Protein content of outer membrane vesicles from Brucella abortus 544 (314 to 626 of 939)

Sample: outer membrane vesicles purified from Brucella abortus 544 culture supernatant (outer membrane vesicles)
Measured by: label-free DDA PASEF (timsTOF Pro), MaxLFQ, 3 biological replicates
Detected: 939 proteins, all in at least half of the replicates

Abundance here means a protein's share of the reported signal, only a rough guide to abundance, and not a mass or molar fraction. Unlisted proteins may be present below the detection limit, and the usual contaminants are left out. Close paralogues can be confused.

ATP-dependent DNA ligase (BAB1_1384): 0.062%; LemA family (BAB1_1830): 0.062%; DUF1330 domain-containing protein (BAB1_2133): 0.061%; Bacterial regulatory protein, MerR family (BAB1_0800): 0.061%; Flagellar transcriptional regulator FtcR (BAB1_1538): 0.061%; Purine nucleoside phosphorylase (BAB1_1546): 0.061%; ATP synthase subunit alpha (atpA): 0.061%; Putative pterin-4-alpha-carbinolamine dehydratase (BAB1_0077): 0.061%; DUF177 domain-containing protein (BAB1_0796): 0.061%; DUF1176 domain-containing protein (BAB1_1524): 0.061%; Putrescine-binding periplasmic protein (BAB1_1628): 0.06%; Arsenate reductase (BAB1_1008): 0.06%; ATP synthase subunit beta (atpD): 0.06%; Sec translocon accessory complex subunit YajC (yajC): 0.06%; Putative binding protein BAB2_0491 (BAB2_0491): 0.06%; Heat shock protein DnaJ, N-terminal:Chaperone DnaJ, C-terminal:Heat shock protein DnaJ (BAB1_0446): 0.06%; DNA-directed RNA polymerase subunit beta (rpoB): 0.06%; Cytochrome c heme-binding site:Cytochrome c, class IA/ IB:Cytochrome c, class I:Cytochrome c, class IC (BAB1_0036): 0.06%; Polyribonucleotide nucleotidyltransferase (pnp): 0.059%; Cytoplasmic protein (BAB1_0725): 0.059%.
ATP synthase epsilon chain (atpC): 0.059%; Cytochrome c1 (BAB1_1557): 0.059%; Probable cytosol aminopeptidase (pepA): 0.059%; Elongation factor G (fusA): 0.059%; Solute-binding protein/glutamate receptor:Ionotropic glutamate receptor:Bacterial extracellular solute-binding protein, family 3 (BAB1_0881): 0.059%; 6,7-dimethyl-8-ribityllumazine synthase 2 (ribH2): 0.059%; Parvulin-like PPIase (BAB1_1162): 0.059%; Cupin domain (BAB2_0770): 0.059%; Bacterial regulatory protein, MarR family (BAB1_1804): 0.058%; DUF192 domain-containing protein (BAB1_1283): 0.058%; Ferric-uptake regulator (BAB2_1082): 0.058%; Ferric uptake regulation protein (fur): 0.058%; Protein HflK (BAB1_1416): 0.058%; Gamma-butyrobetaine hydroxylase-like N-terminal domain-containing protein (BAB1_0974): 0.058%; CBS domain (BAB1_1274): 0.057%; Elongation factor Ts (tsf): 0.057%; ErfK/YbiS/YcfS/YnhG:Twin-arginine translocation pathway signal (BAB1_0047): 0.057%; Alanine--tRNA ligase (alaS): 0.057%; Helix-turn-helix motif (BAB1_2159): 0.057%; Lipoprotein (BAB1_1919): 0.057%.
enoyl-CoA hydratase (BAB2_0444): 0.057%; 3-isopropylmalate dehydratase small subunit (leuD): 0.056%; Bacterial extracellular solute-binding protein, family 1 (BAB2_0879): 0.056%; Methylglyoxal synthase (mgsA): 0.056%; aldehyde dehydrogenase (NAD(+)) (BAB2_0327): 0.056%; NADH-quinone oxidoreductase subunit I (nuoI): 0.056%; Stress-response A/B barrel domain-containing protein (BAB1_0184): 0.056%; Transketolase (tkt): 0.056%; Uncharacterized protein (BAB2_0407): 0.055%; Heat shock protein Hsp20 (BAB1_0162): 0.055%; Cytochrome bd ubiquinol oxidase, subunit I (cydA): 0.055%; Arginine biosynthesis bifunctional protein ArgJ (argJ): 0.055%; Thioesterase superfamily (BAB1_1528): 0.055%; Bacterial regulatory protein, MarR family (BAB2_1121): 0.054%; Neutral zinc metallopeptidases, zinc-binding region:Putative neutral zinc metallopeptidase (BAB1_1504): 0.054%; 2-isopropylmalate synthase (leuA): 0.054%; Cytochrome c heme-binding site:4Fe-4S ferredoxin, iron-sulfur binding domain:Nitrate reductase, beta subunit (narH): 0.054%; DNA-directed RNA polymerase subunit omega (rpoZ): 0.054%; Type IV secretion system putative outer membrane lipoprotein BAB2_0057 (BAB2_0057): 0.054%; Solute-binding protein/glutamate receptor:Ionotropic glutamate receptor:Bacterial extracellular solute-binding protein, family 3 (BAB2_0612): 0.054%.
Pyridine nucleotide-disulphide oxidoreductase, class-II:NAD binding site:Adrenodoxin reductase:Pyridine nucleotide-disulphide (gltD): 0.054%; Putative binding protein BAB2_1146 (BAB2_1146): 0.054%; Kinesin (BAB1_1043): 0.054%; DNA gyrase inhibitor YacG (yacG): 0.054%; Coproporphyrinogen-III oxidase (BAB1_0675): 0.054%; DinB (BAB1_0714): 0.053%; NAD(P)H dehydrogenase (quinone) (BAB1_1070): 0.053%; Glucose-6-phosphate isomerase (pgi): 0.053%; Lipoprotein (BAB1_0819): 0.053%; ATP/GTP-binding site motif A (P-loop):ABC transporter:AAA ATPase (BAB1_1364): 0.053%; PepSY domain-containing protein (BAB1_1652): 0.053%; Leu/Ile/Val-binding protein homolog 4 (BAB2_0023): 0.053%; ATP/GTP-binding site motif A (P-loop):BolA-like protein (BAB1_0856): 0.053%; DUF1036 domain-containing protein (BAB1_1762): 0.053%; Heme transporter BhuA (bhuA): 0.052%; Putative ABC transporter peptide-binding protein BAB2_0812 (BAB2_0812): 0.052%; DNA gyrase, subunit B:Short-chain dehydrogenase/reductase SDR:Glucose/ribitol dehydrogenase (BAB2_0975): 0.052%; Chaperonin clpA/B:ATP/GTP-binding site motif A (P-loop):AAA ATPase:AAA ATPase, central region:Clp, N terminal (clpA): 0.052%; Dihydrolipoyllysine-residue succinyltransferase component of 2-oxoglutarate dehydrogenase complex (sucB): 0.052%; Leu/Ile/Val-binding protein family (BAB2_0282): 0.052%.
ParB-like nuclease:ParB-like partition protein (BAB1_2059): 0.052%; Leu/Ile/Val-binding protein homolog 6 (BAB2_0593): 0.051%; D-xylose-binding periplasmic protein (xylF): 0.051%; N-acetyltransferase domain-containing protein (BAB1_1610): 0.051%; Acetyl-coenzyme A carboxylase carboxyl transferase subunit alpha (accA): 0.051%; Flagellar transcriptional regulator FtcR (BAB1_2092): 0.051%; Small ribosomal subunit protein uS12 (rpsL): 0.051%; Large ribosomal subunit protein uL10 (rplJ): 0.051%; Outer membrane beta-barrel protein (BAB2_0071): 0.051%; Small ribosomal subunit protein uS7 (rpsG): 0.051%; DUF2497 domain-containing protein (BAB1_0964): 0.05%; Uncharacterized protein (BAB2_0415): 0.05%; DUF2293 domain-containing protein (BAB1_1470): 0.05%; Prokaryotic sulfate-/thiosulfate-binding protein:Bacterial extracellular solute-binding protein, family 1 (BAB1_0104): 0.05%; Tryptophan--tRNA ligase (trpS): 0.05%; Cytochrome c heme-binding site:Cytochrome C oxidase, mono-heme subunit/FixO (ccoO): 0.05%; KDPG and KHG aldolase (BAB2_0296): 0.05%; Prokaryotic transcription elongation factor GreA/GreB (BAB2_0626): 0.05%; DUF922 domain-containing protein (BAB1_1048): 0.05%; 2-oxoglutarate dehydrogenase E1 component (sucA): 0.049%.
Ribosome maturation factor RimP (rimP): 0.049%; GatB/Yqey (BAB1_1501): 0.049%; Calcium-binding EF-hand (BAB1_2075): 0.049%; Peptidase M15A C-terminal domain-containing protein (BAB1_1296): 0.049%; Glucose-6-phosphate 1-dehydrogenase (zwf): 0.049%; Glycoside hydrolase, family 25 (BAB1_1465): 0.048%; RbsD or FucU transport (fucU): 0.048%; Glyoxalase/Bleomycin resistance protein/dioxygenase domain (BAB2_0662): 0.048%; Proline-rich extensin (BAB1_1035): 0.048%; DNA-directed RNA polymerase subunit beta' (rpoC): 0.048%; Solute-binding protein/glutamate receptor:Bacterial extracellular solute-binding protein, family 3 (BAB1_1954): 0.048%; Succinate dehydrogenase flavoprotein subunit (BAB1_1901): 0.048%; DNA-directed RNA polymerase subunit alpha (rpoA): 0.048%; ABC transporter, periplasmic substrate-binding protein (BAB2_0427): 0.048%; Bacterial regulatory protein TetR, HTH motif (BAB2_0774): 0.047%, found in 2 of 3; DUF3108 domain-containing protein (BAB1_2017): 0.047%; ATP synthase subunit c (atpE): 0.047%; Cyclic beta 1-2 glucan synthetase (BAB1_0108): 0.047%; ATP-dependent zinc metalloprotease FtsH (ftsH): 0.047%; Phenylalanine--tRNA ligase beta subunit (pheT): 0.046%, found in 2 of 3.
chorismate mutase (BAB1_1833): 0.046%; Putative peptidoglycan binding domain 1:Twin-arginine translocation pathway signal (BAB1_0785): 0.046%; Antifreeze protein, type I (BAB1_1464): 0.046%; Ribonuclease R (rnr): 0.046%; ABC transporter substrate-binding protein (BAB1_2054): 0.046%; Peptidoglycan-binding LysM (BAB1_0467): 0.046%; Large ribosomal subunit protein bL25 (rplY): 0.046%; Allergen V5/Tpx-1 related (BAB1_0339): 0.046%; GDP-mannose 4,6-dehydratase (gmd): 0.046%; Nitrogen-fixing NifU-like, N-terminal (BAB1_1096): 0.046%; Citrate synthase (gltA): 0.046%; YjgF-like protein:Endoribonuclease L-PSP (BAB2_0488): 0.046%; D-alanyl-D-alanine carboxypeptidase 1, S11 family (BAB1_2037): 0.046%; Short-chain dehydrogenase/reductase SDR:Glucose/ribitol dehydrogenase (BAB1_0246): 0.046%; Esterase/lipase/thioesterase, active site:Prolyl oligopeptidase:Prolyl oligopeptidase serine protease (S9A):Prolyl endopeptid (BAB1_0593): 0.045%; ATP-dependent Clp protease adapter protein ClpS (clpS): 0.045%; NADH-quinone oxidoreductase subunit F (BAB1_0827): 0.045%; SLT domain (BAB1_1461): 0.045%, found in 2 of 3; Ribosome-binding factor A (BAB2_0881): 0.045%; Bacterial extracellular solute-binding protein, family 5 (BAB1_0010): 0.045%.
Lectin-like protein BA14k (BAB2_0505): 0.045%; Response regulator receiver (BAB1_1671): 0.045%; Urease subunit beta 1 (ureB1): 0.045%, found in 2 of 3; DUF218 domain-containing protein (BAB1_0103): 0.045%, found in 2 of 3; Uncharacterized protein (BAB1_0751): 0.045%; NADH:flavin oxidoreductase/NADH oxidase (BAB2_0335): 0.045%; DUF945 domain-containing protein (BAB1_0776): 0.044%; Adenosylhomocysteinase (ahcY): 0.044%; Ubiquinone biosynthesis O-methyltransferase (ubiG): 0.044%; DUF2155 domain-containing protein (BAB1_0922): 0.044%; Response regulator receiver protein CpdR (cpdR): 0.044%; Uncharacterized protein (BAB2_0896): 0.044%; Aspartyl/glutamyl-tRNA(Asn/Gln) amidotransferase subunit B (gatB): 0.044%; Thiolase (BAB2_0443): 0.044%; Argininosuccinate synthase (argG): 0.044%; ATP-dependent Clp protease proteolytic subunit (clpP): 0.044%; Succinate dehydrogenase iron-sulfur subunit (BAB1_1900): 0.044%; Bacterial regulatory protein, ArsR family (BAB2_0334): 0.044%; Basic helix-loop-helix dimerization domain bHLH:BolA-like protein (bolA): 0.044%; Type IV secretion system protein virB10 (virB10): 0.043%.
Large ribosomal subunit protein uL3 (rplC): 0.043%; phosphoglucomutase (alpha-D-glucose-1,6-bisphosphate-dependent) (pgm): 0.043%; Uncharacterized protein (BAB1_1341): 0.043%; Probable transaldolase (tal): 0.043%; Enoyl-[acyl-carrier-protein] reductase (fabI-2): 0.043%; YcnI-like domain-containing protein (BAB1_0051): 0.043%; CreA family protein (BAB1_1433): 0.043%; PepSY domain-containing protein (BAB2_0223): 0.043%; Ribosomal protein P2 (BAB1_0460): 0.042%; Dihydrolipoyl dehydrogenase (lpdA-2): 0.042%; RNA-binding region RNP-1 (RNA recognition motif):FAD linked oxidase, C-terminal:FAD linked oxidase, N-terminal (BAB1_0435): 0.042%; Phosphoribosyl-AMP cyclohydrolase (hisI): 0.042%; 2,3,4,5-tetrahydropyridine-2,6-dicarboxylate N-succinyltransferase (dapD): 0.042%; Glyoxalase/Bleomycin resistance protein/dioxygenase domain (BAB2_0756): 0.042%; Fructose-1,6-bisphosphate aldolase (fbaA): 0.042%; NAD(P) transhydrogenase subunit beta (pntB): 0.042%; Secretion protein HlyD (BAB1_0322): 0.042%; Aminotransferase, class I and II (BAB1_1397): 0.041%; Uncharacterized protein (BAB2_0388): 0.041%; cysteine synthase (BAB1_1968): 0.041%.
Urease subunit alpha 2 (ureC2): 0.041%; enoyl-CoA hydratase (BAB1_2185): 0.041%; 2,3-bisphosphoglycerate-dependent phosphoglycerate mutase (gpmA): 0.041%; Cytochrome c heme-binding site (BAB2_0955): 0.041%; Electron transfer flavoprotein subunit alpha (etfA): 0.041%; Large ribosomal subunit protein uL2 (rplB): 0.041%; thioredoxin-dependent peroxiredoxin (bcp): 0.041%; RND efflux pump membrane fusion protein barrel-sandwich domain-containing protein (BAB1_1113): 0.04%; Transcription antitermination protein NusB (nusB): 0.04%; Aldehyde dehydrogenase (gabD): 0.04%; Malate synthase G (glcB): 0.04%; Glutamine synthetase (glnA): 0.04%; Fructose-1,6-bisphosphatase (glpX): 0.04%, found in 2 of 3; Cold-shock DNA-binding domain (BAB1_1512): 0.04%; Formate/nitrite transporter (BAB1_0102): 0.04%; High-affinity zinc uptake system protein ZnuA (znuA): 0.04%; Type IV secretion system protein virB9 (virB9): 0.04%; Phosphoribosylformylglycinamidine synthase subunit PurL (purL): 0.04%, found in 2 of 3; DUF1153 domain-containing protein (BAB1_1609): 0.04%; Histidinol dehydrogenase (hisD): 0.04%.
Carbonic anhydrase (BAB1_1837): 0.04%; Small ribosomal subunit protein uS5 (rpsE): 0.04%; Translocation/assembly module TamB (BAB1_0046): 0.04%; Small ribosomal subunit protein uS2 (rpsB): 0.04%; nitrate reductase (quinone) (narG): 0.039%; Putative peptidoglycan binding domain 1 (BAB1_1466): 0.039%; Lectin-like protein BA14k (BAB1_0187): 0.039%; Uncharacterized protein (BAB1_1678): 0.039%; Myosin-14 (BAB1_1611): 0.039%; DUF1289 domain-containing protein (BAB1_0884): 0.039%; DNA polymerase III subunit gamma/tau (dnaX): 0.039%, found in 2 of 3; Bifunctional purine biosynthesis protein PurH (purH): 0.039%; Urease accessory protein UreG 1 (ureG1): 0.039%, found in 2 of 3; Periplasmic binding protein/LacI transcriptional regulator (rbsB-1): 0.039%; Thermophilic metalloprotease (M29) (pepS): 0.039%; Lon protease (lon): 0.039%; Histidine ammonia-lyase (hutH): 0.038%; Adenine nucleotide translocator 1:Basic membrane lipoprotein (BAB2_0009): 0.038%; DegT/DnrJ/EryC1/StrS aminotransferase (BAB1_1616): 0.038%; Mce4/Rv3499c/MTV023.06c protein (BAB1_1040): 0.038%.
NAD binding site:UbiH/COQ6 monooxygenase:Flavoprotein monooxygenase:Pyridine nucleotide-disulphide oxidoreductase, class I:FA (BAB1_1898): 0.038%; NADH-quinone oxidoreductase (nuoG): 0.038%; DNA polymerase I (polA): 0.038%, found in 2 of 3; 30S ribosomal protein S1 (rpsA): 0.038%; D-alanine--D-alanine ligase (ddl): 0.038%; 3-methylmercaptopropionyl-CoA dehydrogenase (BAB2_0442): 0.038%; Bacterial regulatory protein, MerR family:ATP/GTP-binding site motif A (P-loop) (BAB1_0222): 0.038%; Large ribosomal subunit protein uL5 (rplE): 0.038%; Ribbon-helix-helix protein CopG domain-containing protein (BAB1_0437): 0.038%; ATP/GTP-binding site motif A (P-loop):Bacterial NAD-glutamate dehydrogenase (BAB1_1827): 0.038%; TIGR02301 family protein (BAB1_0691): 0.038%; TPR repeat (BAB1_0928): 0.038%; Inosine-5'-monophosphate dehydrogenase (guaB): 0.038%; Dihydroxy-acid and 6-phosphogluconate dehydratase:ATP/GTP-binding site motif A (P-loop) (BAB2_0294): 0.037%; 4-hydroxy-tetrahydrodipicolinate synthase (dapA): 0.037%; PepSY domain-containing protein (BAB1_1641): 0.037%; Beta-ketothiolase (phbA-1): 0.037%; DNA gyrase subunit A (gyrA): 0.037%; Bacterial regulatory proteins, AsnC family (lrp-1): 0.037%; Oxidoreductase, N-terminal:Oxidoreductase, C-terminal (BAB2_0293): 0.037%.
Phosphoglycerate kinase (pgk): 0.037%; Bifunctional protein FolD (folD): 0.037%; Valine--tRNA ligase (valS): 0.037%; 3-methylmercaptopropionyl-CoA dehydrogenase (BAB1_0440): 0.036%; Nicotinate-nucleotide--dimethylbenzimidazole phosphoribosyltransferase (cobT): 0.036%; Transcription termination/antitermination protein NusA (nusA): 0.036%; 6-phosphogluconate dehydrogenase, decarboxylating (gnd): 0.036%; Efflux pump membrane transporter (BAB1_0323): 0.036%, found in 2 of 3; ErfK/YbiS/YcfS/YnhG (BAB1_0138): 0.036%; PTS system fructose subfamily IIA component (BAB1_2096): 0.036%; Small ribosomal subunit protein uS8 (rpsH): 0.036%; Serine hydroxymethyltransferase (glyA): 0.036%; Proline-rich extensin (BAB2_0446): 0.036%; Acetyltransferase component of pyruvate dehydrogenase complex (aceF): 0.036%; ATP synthase gamma chain (atpG): 0.036%; Ribonuclease 3 (rnc): 0.035%, found in 2 of 3; Dephospho-CoA kinase (coaE): 0.035%; Beta-lactamase-like (BAB1_1016): 0.035%; PD-(D/E)XK endonuclease-like domain-containing protein (BAB1_2104): 0.035%, found in 2 of 3; Large ribosomal subunit protein uL6 (rplF): 0.035%.
Peptide deformylase (def-2): 0.035%; 3-hydroxyacyl-CoA dehydrogenase, C-terminal:3-hydroxyacyl-CoA dehydrogenase, NAD binding domain:3-hydroxyacyl-CoA dehydrogenase (BAB1_1970): 0.035%; Cytoplasmic protein (BAB2_0448): 0.035%, found in 2 of 3; Solute-binding protein/glutamate receptor:Bacterial extracellular solute-binding protein, family 3 (BAB1_0325): 0.035%; ABC transporter (BAB1_1510): 0.035%, found in 2 of 3; 3-hydroxydecanoyl-[acyl-carrier-protein] dehydratase (fabA): 0.035%; Cysteine synthase/cystathionine beta-synthase P-phosphate attachment site:Pyridoxal-5'-phosphate-dependent enzyme, beta family (BAB1_1073): 0.035%; Small ribosomal subunit protein uS4 (rpsD): 0.035%; Ribosome hibernation promoting factor (hpf): 0.035%; 2-dehydro-3-deoxyphosphooctonate aldolase (kdsA): 0.035%; 3-oxoacyl-[acyl-carrier-protein] synthase 2 (BAB1_0486): 0.034%; Protein-L-isoaspartate O-methyltransferase (BAB1_0962): 0.034%; Putative peptidoglycan binding domain 1 (BAB2_0069): 0.034%; Aspartokinase (BAB1_1874): 0.034%; Peptidase M20/M25/M40 (BAB1_0118): 0.034%; Biphenyl-2,3-diol 1,2-dioxygenase III (BAB2_0231): 0.034%; Pyruvate dehydrogenase E1 component subunit alpha (pdhA): 0.034%; Adenylosuccinate synthetase (purA): 0.034%; 3-hydroxyisobutyrate dehydrogenase (BAB1_1334): 0.034%; Bacterial transferase hexapeptide repeat (BAB1_1279): 0.034%.
Universal stress protein (Usp) (BAB1_1068): 0.034%; TPR repeat (BAB1_0430): 0.034%; 3-oxoacyl-[acyl-carrier-protein] synthase 1 (fabB): 0.034%; N-formylglutamate amidohydrolase (BAB1_1763): 0.034%; Molybdenum cofactor biosynthesis protein (BAB1_1069): 0.034%; Uncharacterized protein (BAB2_0187): 0.033%; Histidine--tRNA ligase (hisS): 0.033%; Small ribosomal subunit protein uS14 (rpsN): 0.033%; Fumarate hydratase class II (fumC): 0.033%; Dihydrolipoyl dehydrogenase (BAB1_1149): 0.033%; Large ribosomal subunit protein uL14 (rplN): 0.033%; Lectin-like protein BA14k (BAB1_1396): 0.033%; Triosephosphate isomerase (tpiA-1): 0.033%; Arginine--tRNA ligase (argS): 0.033%; OmpA/MotB domain (BAB1_1726): 0.033%; Transcription termination factor Rho (rho): 0.033%; HemY N-terminal domain-containing protein (BAB1_1884): 0.033%; 4Fe-4S ferredoxin, iron-sulfur binding domain (BAB1_0388): 0.033%; Bacterial regulatory proteins, AsnC family (BAB2_0465): 0.033%; GTP 3',8-cyclase (moaA): 0.033%.
Molybdopterin adenylyltransferase (BAB2_0741): 0.033%; Na(+)/H(+) antiporter NhaA (nhaA): 0.033%; Sigma-70 region 2 (BAB2_0020): 0.033%, found in 2 of 3; Heat shock protein DnaJ, N-terminal (BAB1_1463): 0.033%; DUF2948 family protein (BAB1_0286): 0.033%; Bacterial regulatory protein, MarR family (BAB2_0350): 0.032%; Protein RecA (recA): 0.032%; Carbamoyl phosphate synthase large chain (carB): 0.032%; GDP-perosamine synthase (BAB1_0544): 0.032%, found in 2 of 3; Ribosomal protein S7 (BAB1_0505): 0.032%; Putative binding protein BAB2_0664 (BAB2_0664): 0.032%; Probable phosphoketolase (BAB2_0836): 0.032%; Urocanate hydratase (hutU): 0.032%.